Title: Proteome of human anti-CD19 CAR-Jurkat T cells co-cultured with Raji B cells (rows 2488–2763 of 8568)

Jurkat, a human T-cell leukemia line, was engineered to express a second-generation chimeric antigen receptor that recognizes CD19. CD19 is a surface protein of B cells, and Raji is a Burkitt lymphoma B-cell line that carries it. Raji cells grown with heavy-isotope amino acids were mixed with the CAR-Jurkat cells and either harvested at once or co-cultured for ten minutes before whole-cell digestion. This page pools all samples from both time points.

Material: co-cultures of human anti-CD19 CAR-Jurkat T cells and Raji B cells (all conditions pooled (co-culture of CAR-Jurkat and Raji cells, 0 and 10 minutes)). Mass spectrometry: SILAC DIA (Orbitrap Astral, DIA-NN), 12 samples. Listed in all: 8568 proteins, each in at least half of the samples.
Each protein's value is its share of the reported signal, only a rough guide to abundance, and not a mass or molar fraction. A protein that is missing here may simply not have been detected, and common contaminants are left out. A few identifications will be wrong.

PMS2 (Mismatch repair endonuclease PMS2): 72 ppm; ARID1A (AT-rich interactive domain-containing protein 1A): 72 ppm; SMAD2 (Mothers against decapentaplegic homolog 2): 72 ppm; NEK7 (Serine/threonine-protein kinase Nek7): 72 ppm; CCDC9 (Coiled-coil domain-containing protein 9): 72 ppm; APBB1IP (Amyloid beta A4 precursor protein-binding family B member 1-interacting protein): 72 ppm; TTPAL (Alpha-tocopherol transfer protein-like): 72 ppm; TP53RK (EKC/KEOPS complex subunit TP53RK): 72 ppm; CTDSPL2 (CTD small phosphatase-like protein 2): 72 ppm; CCDC25 (Coiled-coil domain-containing protein 25): 72 ppm; VAPB (Vesicle-associated membrane protein-associated protein B/C): 72 ppm; ARL1 (ADP-ribosylation factor-like protein 1): 72 ppm; UBXN1 (UBX domain-containing protein 1): 72 ppm; RECQL5 (ATP-dependent DNA helicase Q5): 72 ppm; RBM28 (RNA-binding protein 28): 72 ppm; HIRIP3 (HIRA-interacting protein 3): 72 ppm; CD19 (B-lymphocyte antigen CD19): 72 ppm; ITGB2 (Integrin beta-2): 72 ppm; TSPAN3 (Tetraspanin-3): 72 ppm; AAR2 (Protein AAR2 homolog): 72 ppm; THY1 (Thy-1 membrane glycoprotein): 72 ppm; IFI35 (Interferon-induced 35 kDa protein): 72 ppm; DOCK11 (Dedicator of cytokinesis protein 11): 72 ppm; CSTF2T (Cleavage stimulation factor subunit 2 tau variant): 71 ppm; CDK5RAP2 (CDK5 regulatory subunit-associated protein 2): 71 ppm; TBRG4 (FAST kinase domain-containing protein 4): 71 ppm; OLFM1 (Noelin): 71 ppm; ASCC3 (Activating signal cointegrator 1 complex subunit 3): 71 ppm; JPT2 (Jupiter microtubule associated homolog 2): 71 ppm; ZC3HAV1 (Zinc finger CCCH-type antiviral protein 1): 71 ppm.
EXOSC10 (Exosome complex component 10): 71 ppm; ITGB7 (Integrin beta-7): 71 ppm; MID1 (E3 ubiquitin-protein ligase Midline-1): 71 ppm; NUP88 (Nuclear pore complex protein Nup88): 71 ppm; BMP2K (BMP-2-inducible protein kinase): 71 ppm; FASTKD5 (FAST kinase domain-containing protein 5, mitochondrial): 71 ppm; NIPSNAP3A (Protein NipSnap homolog 3A): 71 ppm; STAG2 (Cohesin subunit SA-2): 71 ppm; CPNE1 (Copine-1): 71 ppm; NUP85 (Nuclear pore complex protein Nup85): 71 ppm; TM9SF3 (Transmembrane 9 superfamily member 3): 71 ppm; ETNK1 (Ethanolamine kinase 1): 71 ppm; MRPL38 (Large ribosomal subunit protein mL38): 71 ppm; P4HA1 (Prolyl 4-hydroxylase subunit alpha-1): 71 ppm; NAPB (Beta-soluble NSF attachment protein): 71 ppm; C2CD5 (C2 domain-containing protein 5): 71 ppm; DIMT1 (Dimethyladenosine transferase): 71 ppm; MRPL13 (Large ribosomal subunit protein uL13m): 71 ppm; GALNT6 (Polypeptide N-acetylgalactosaminyltransferase 6): 71 ppm; POLDIP3 (Polymerase delta-interacting protein 3): 71 ppm; HIBADH (3-hydroxyisobutyrate dehydrogenase, mitochondrial): 71 ppm; UTP18 (U3 small nucleolar RNA-associated protein 18 homolog): 70 ppm; NUP42 (Nucleoporin NUP42): 70 ppm; WASHC5 (WASH complex subunit 5): 70 ppm; TMT1A (Thiol S-methyltransferase TMT1A): 70 ppm; NOL9 (Polynucleotide 5'-hydroxyl-kinase NOL9): 70 ppm; MTA3 (Metastasis-associated protein MTA3): 70 ppm; CWF19L1 (CWF19-like protein 1): 70 ppm; KRR1 (KRR1 small subunit processome component homolog): 70 ppm; CPSF2 (Cleavage and polyadenylation specificity factor subunit 2): 70 ppm.
ZC3HAV1L (Zinc finger CCCH-type antiviral protein 1-like): 70 ppm; KBTBD4 (Kelch repeat and BTB domain-containing protein 4): 70 ppm; RSRC2 (Arginine/serine-rich coiled-coil protein 2): 70 ppm; GBE1 (1,4-alpha-glucan-branching enzyme): 70 ppm; SPEN (Msx2-interacting protein): 70 ppm; AKAP17A (A-kinase anchor protein 17A): 70 ppm; RPF1 (Ribosome production factor 1): 70 ppm; ARHGAP1 (Rho GTPase-activating protein 1): 70 ppm; PTPA (Serine/threonine-protein phosphatase 2A activator): 70 ppm; PPM1A (Protein phosphatase 1A): 70 ppm; ZNF622 (Cytoplasmic 60S subunit biogenesis factor ZNF622): 70 ppm; UBR1 (E3 ubiquitin-protein ligase UBR1): 70 ppm; ANKRD13A (Ankyrin repeat domain-containing protein 13A): 70 ppm; FTH1 (Ferritin heavy chain): 70 ppm; DNTTIP2 (Deoxynucleotidyltransferase terminal-interacting protein 2): 70 ppm; ZNF451 (E3 SUMO-protein ligase ZNF451): 70 ppm; MORC3 (MORC family CW-type zinc finger protein 3): 70 ppm; INO80 (Chromatin-remodeling ATPase INO80): 70 ppm; MARCHF5 (E3 ubiquitin-protein ligase MARCHF5): 70 ppm; PINX1 (PIN2/TERF1-interacting telomerase inhibitor 1): 70 ppm; HSP90AB4P (Putative heat shock protein HSP 90-beta 4): 69 ppm; PPP3CB (Serine/threonine-protein phosphatase 2B catalytic subunit beta isoform): 69 ppm; PKN1 (Serine/threonine-protein kinase N1): 69 ppm; UTP6 (U3 small nucleolar RNA-associated protein 6 homolog): 69 ppm; VAC14 (Protein VAC14 homolog): 69 ppm; NEDD4 (E3 ubiquitin-protein ligase NEDD4): 69 ppm; LIMK1 (LIM domain kinase 1): 69 ppm; SEC63 (Translocation protein SEC63 homolog): 69 ppm; GRAP2 (GRB2-related adapter protein 2): 69 ppm; RNMT (mRNA cap guanine-N(7) methyltransferase): 69 ppm.
AATF (Protein AATF): 69 ppm; UQCC2 (Ubiquinol-cytochrome c reductase complex assembly factor 2): 69 ppm; SCAMP3 (Secretory carrier-associated membrane protein 3): 69 ppm; ARHGAP4 (Rho GTPase-activating protein 4): 69 ppm; RELA (Transcription factor p65): 69 ppm; MRPL14 (Large ribosomal subunit protein uL14m): 69 ppm; RANBP3 (Ran-binding protein 3): 69 ppm; SQOR (Sulfide:quinone oxidoreductase, mitochondrial): 69 ppm; PODXL (Podocalyxin): 69 ppm; PPP6R2 (Serine/threonine-protein phosphatase 6 regulatory subunit 2): 69 ppm; HLA-DQA1 (HLA class II histocompatibility antigen, DQ alpha 1 chain): 69 ppm; GATAD2A (Transcriptional repressor p66-alpha): 69 ppm; WDR24 (GATOR2 complex protein WDR24): 69 ppm; DUS3L (tRNA-dihydrouridine(47) synthase [NAD(P)(+)]-like): 69 ppm; LAMTOR4 (Ragulator complex protein LAMTOR4): 69 ppm; ZPR1 (Zinc finger protein ZPR1): 69 ppm; MYO1C (Unconventional myosin-Ic): 69 ppm; RAD1 (Cell cycle checkpoint protein RAD1): 69 ppm; NEU3 (Sialidase-3): 69 ppm; PDCL3 (Phosducin-like protein 3): 69 ppm; HELZ (Probable helicase with zinc finger domain): 68 ppm; ATP6V1C1 (V-type proton ATPase subunit C 1): 68 ppm; DDX52 (Probable ATP-dependent RNA helicase DDX52): 68 ppm; CD3D (T-cell surface glycoprotein CD3 delta chain): 68 ppm; MYCL (Protein L-Myc): 68 ppm; GPD1L (Glycerol-3-phosphate dehydrogenase 1-like protein): 68 ppm; HBS1L (HBS1-like protein): 68 ppm; GEMIN8 (Gem-associated protein 8): 68 ppm; SHTN1 (Shootin-1): 68 ppm; NQO2 (Ribosyldihydronicotinamide dehydrogenase [quinone]): 68 ppm.
PPP1R12A (Protein phosphatase 1 regulatory subunit 12A): 68 ppm; BMS1 (Ribosome biogenesis protein BMS1 homolog): 68 ppm; NCK1 (SH2/SH3 adapter protein NCK1): 68 ppm; NDUFS8 (NADH dehydrogenase [ubiquinone] iron-sulfur protein 8, mitochondrial): 68 ppm; POLD2 (DNA polymerase delta subunit 2): 68 ppm; RPAP2 (Putative RNA polymerase II subunit B1 CTD phosphatase RPAP2): 68 ppm; TMEM256 (Transmembrane protein 256): 68 ppm; ARHGAP15 (Rho GTPase-activating protein 15): 68 ppm; PRMT3 (Protein arginine N-methyltransferase 3): 68 ppm; SLC43A2 (Large neutral amino acids transporter small subunit 4): 68 ppm; NUF2 (Kinetochore protein Nuf2): 68 ppm; DNAJC2 (DnaJ homolog subfamily C member 2): 68 ppm; SLX9 (Ribosome biogenesis protein SLX9 homolog): 68 ppm; RIOX1 (Ribosomal oxygenase 1): 68 ppm; UBE2T (Ubiquitin-conjugating enzyme E2 T): 68 ppm; TPRKB (EKC/KEOPS complex subunit TPRKB): 68 ppm; IPO9 (Importin-9): 68 ppm; NAGK (N-acetyl-D-glucosamine kinase): 67 ppm; CAMK2D (Calcium/calmodulin-dependent protein kinase type II subunit delta): 67 ppm; LAGE3 (EKC/KEOPS complex subunit LAGE3): 67 ppm; KPTN (KICSTOR complex protein kaptin): 67 ppm; SEC62 (Translocation protein SEC62): 67 ppm; MRPS18A (Large ribosomal subunit protein mL66): 67 ppm; ARID2 (AT-rich interactive domain-containing protein 2): 67 ppm; TAP2 (Antigen peptide transporter 2): 67 ppm; MRPL47 (Large ribosomal subunit protein uL29m): 67 ppm; CD3G (T-cell surface glycoprotein CD3 gamma chain): 67 ppm; TMX3 (Protein disulfide-isomerase TMX3): 67 ppm; RAB3GAP2 (Rab3 GTPase-activating protein non-catalytic subunit): 67 ppm; MRPS26 (Small ribosomal subunit protein mS26): 67 ppm.
CUL4B (Cullin-4B): 67 ppm; IK (Protein Red): 67 ppm; MRGBP (MRG/MORF4L-binding protein): 67 ppm; ABHD11 (sn-1-specific diacylglycerol lipase ABHD11): 67 ppm; DUSP3 (Dual specificity protein phosphatase 3): 67 ppm; COA6 (Cytochrome c oxidase assembly factor 6 homolog): 67 ppm; WDR76 (WD repeat-containing protein 76): 67 ppm; TFB1M (Dimethyladenosine transferase 1, mitochondrial): 67 ppm; VASP (Vasodilator-stimulated phosphoprotein): 67 ppm; NUP214 (Nuclear pore complex protein Nup214): 67 ppm; HDAC4 (Histone deacetylase 4): 67 ppm; HMGN2 (Non-histone chromosomal protein HMG-17): 67 ppm; MRRF (Ribosome-recycling factor, mitochondrial): 67 ppm; HMBS (Porphobilinogen deaminase): 67 ppm; TYK2 (Non-receptor tyrosine-protein kinase TYK2): 67 ppm; MICAL1 ([F-actin]-monooxygenase MICAL1): 67 ppm; DNAH9 (Dynein axonemal heavy chain 9): 67 ppm; GM2A (Ganglioside GM2 activator): 67 ppm; MRPL17 (Large ribosomal subunit protein bL17m): 67 ppm; VAMP8 (Vesicle-associated membrane protein 8): 67 ppm; NCAPG (Condensin complex subunit 3): 67 ppm; TRIM65 (E3 ubiquitin-protein ligase TRIM65): 67 ppm; CHD7 (Chromodomain-helicase-DNA-binding protein 7): 67 ppm; TBL2 (Transducin beta-like protein 2): 66 ppm; SEPHS2 (Selenide, water dikinase 2): 66 ppm; LARS2 (Leucine--tRNA ligase, mitochondrial): 66 ppm; UBR7 (Putative E3 ubiquitin-protein ligase UBR7): 66 ppm; DNAH1 (Dynein axonemal heavy chain 1): 66 ppm; NIBAN2 (Protein Niban 2): 66 ppm; PFDN1 (Prefoldin subunit 1): 66 ppm.
MTFP1 (Mitochondrial fission process protein 1): 66 ppm; ATPAF1 (ATP synthase mitochondrial F1 complex assembly factor 1): 66 ppm; FTSJ1 (tRNA (cytidine(32)/guanosine(34)-2'-O)-methyltransferase): 66 ppm; CEP164 (Centrosomal protein of 164 kDa): 66 ppm; PLIN3 (Perilipin-3): 66 ppm; MTO1 (5-taurinomethyluridine-[tRNA] synthase subunit MTO1, mitochondrial): 66 ppm; DNAJC19 (Mitochondrial import inner membrane translocase subunit TIM14): 66 ppm; LAS1L (Ribosomal biogenesis protein LAS1L): 66 ppm; MRPL37 (Large ribosomal subunit protein mL37): 66 ppm; AAMDC (Mth938 domain-containing protein): 66 ppm; USP32 (Ubiquitin carboxyl-terminal hydrolase 32): 66 ppm; RIDA (2-iminobutanoate/2-iminopropanoate deaminase): 66 ppm; WAS (Actin nucleation-promoting factor WAS): 66 ppm; SAAL1 (Protein SAAL1): 66 ppm; TAP1 (Antigen peptide transporter 1): 66 ppm; TRBC1 (T cell receptor beta constant 1): 66 ppm; CPT1A (Carnitine O-palmitoyltransferase 1, liver isoform): 66 ppm; PWP1 (Periodic tryptophan protein 1 homolog): 66 ppm; PELP1 (Proline-, glutamic acid- and leucine-rich protein 1): 66 ppm; VWA8 (von Willebrand factor A domain-containing protein 8): 66 ppm; CERS2 (Ceramide synthase 2): 66 ppm; CIAO1 (Probable cytosolic iron-sulfur protein assembly protein CIAO1): 66 ppm; ACYP1 (Acylphosphatase-1): 66 ppm; DNAJC16 (DnaJ homolog subfamily C member 16): 66 ppm; SH3KBP1 (SH3 domain-containing kinase-binding protein 1): 66 ppm; LSM14A (Protein LSM14 homolog A): 66 ppm; COG2 (Conserved oligomeric Golgi complex subunit 2): 66 ppm; ATP6V1H (V-type proton ATPase subunit H): 66 ppm; DDX41 (Probable ATP-dependent RNA helicase DDX41): 66 ppm; POFUT1 (GDP-fucose protein O-fucosyltransferase 1): 66 ppm.
CBX8 (Chromobox protein homolog 8): 66 ppm; UBA6 (Ubiquitin-like modifier-activating enzyme 6): 66 ppm; MEMO1 (Protein MEMO1): 65 ppm; STAMBP (STAM-binding protein): 65 ppm; CNTLN (Centlein): 65 ppm; SORL1 (Sortilin-related receptor): 65 ppm; TK2 (Thymidine kinase 2, mitochondrial): 65 ppm; ATAD2 (ATPase family AAA domain-containing protein 2): 65 ppm; CHTF18 (Chromosome transmission fidelity protein 18 homolog): 65 ppm; BRD4 (Bromodomain-containing protein 4): 65 ppm; UBE2A (Ubiquitin-conjugating enzyme E2 A): 65 ppm; GADD45GIP1 (Large ribosomal subunit protein mL64): 65 ppm; RBBP5 (Retinoblastoma-binding protein 5): 65 ppm; UTP4 (U3 small nucleolar RNA-associated protein 4 homolog): 65 ppm; LIMA1 (LIM domain and actin-binding protein 1): 65 ppm; RRP15 (RRP15-like protein): 65 ppm; RPUSD3 (Mitochondrial mRNA pseudouridine synthase RPUSD3): 65 ppm; TWF1 (Twinfilin-1): 65 ppm; ASCC1 (Activating signal cointegrator 1 complex subunit 1): 65 ppm; CNTRL (Centriolin): 65 ppm; GPKOW (G-patch domain and KOW motifs-containing protein): 65 ppm; SENP3 (Sentrin-specific protease 3): 65 ppm; TRIM41 (E3 ubiquitin-protein ligase TRIM41): 65 ppm; LYPLAL1 (Lysophospholipase-like protein 1): 65 ppm; DGKA (Diacylglycerol kinase alpha): 65 ppm; PRKRA (Interferon-inducible double-stranded RNA-dependent protein kinase activator A): 65 ppm; GAN (Gigaxonin): 65 ppm; BCAT2 (Branched-chain-amino-acid aminotransferase, mitochondrial): 65 ppm; JUNB (Transcription factor JunB): 65 ppm; NUP98 (Nuclear pore complex protein Nup98-Nup96): 65 ppm.
DCUN1D5 (DCN1-like protein 5): 65 ppm; SMAD4 (Mothers against decapentaplegic homolog 4): 65 ppm; ALDH1B1 (Aldehyde dehydrogenase X, mitochondrial): 65 ppm; ACSS1 (Acetyl-coenzyme A synthetase 2-like, mitochondrial): 65 ppm; CPVL (Probable serine carboxypeptidase CPVL): 65 ppm; TYW1 (S-adenosyl-L-methionine-dependent tRNA 4-demethylwyosine synthase TYW1): 65 ppm; TXLNA (Alpha-taxilin): 65 ppm; SART1 (U4/U6.U5 tri-snRNP-associated protein 1): 65 ppm; MAP3K5 (Mitogen-activated protein kinase kinase kinase 5): 65 ppm; EEF1AKMT4 (EEF1A lysine methyltransferase 4): 65 ppm; TOR3A (Torsin-3A): 65 ppm; PPAN (Suppressor of SWI4 1 homolog): 65 ppm; BCL7A (B-cell CLL/lymphoma 7 protein family member A): 65 ppm; C2orf69 (Mitochondrial protein C2orf69): 65 ppm; TIGD1 (Tigger transposable element-derived protein 1): 65 ppm; CENPV (Centromere protein V): 65 ppm; MRPL55 (Large ribosomal subunit protein mL55): 65 ppm; RAB9A (Ras-related protein Rab-9A): 64 ppm; SEPTIN11 (Septin-11): 64 ppm; RTCA (RNA 3'-terminal phosphate cyclase): 64 ppm; UBXN7 (UBX domain-containing protein 7): 64 ppm; PHF14 (PHD finger protein 14): 64 ppm; AAAS (Aladin): 64 ppm; EXOC6 (Exocyst complex component 6): 64 ppm; ARHGEF6 (Rho guanine nucleotide exchange factor 6): 64 ppm; RAB5B (Ras-related protein Rab-5B): 64 ppm; YEATS2 (YEATS domain-containing protein 2): 64 ppm; MRPL41 (Large ribosomal subunit protein mL41): 64 ppm; TUBGCP6 (Gamma-tubulin complex component 6): 64 ppm; SMC1B (Structural maintenance of chromosomes protein 1B): 64 ppm.
FYB1 (FYN-binding protein 1): 64 ppm; TBCD (Tubulin-specific chaperone D): 64 ppm; PSMG3 (Proteasome assembly chaperone 3): 64 ppm; ATP2A3 (Sarcoplasmic/endoplasmic reticulum calcium ATPase 3): 64 ppm; ARMC6 (Armadillo repeat-containing protein 6): 64 ppm; KLC1 (Kinesin light chain 1): 64 ppm.